**Gallus gallus NP_001012878.2 (proteasome subunit alpha type-2)**

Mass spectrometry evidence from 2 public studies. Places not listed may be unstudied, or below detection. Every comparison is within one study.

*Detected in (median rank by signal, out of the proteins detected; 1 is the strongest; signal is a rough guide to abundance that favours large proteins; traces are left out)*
- DF-1 cells (Gallus gallus with Infectious bursal disease virus); #600 of 2900 (1 study)
- upper beak epithelium; #490 of 1500 (1 study)
- DF-1 cells; #700 of 2800 (1 study)
- egg tooth; #540 of 1400 (1 study)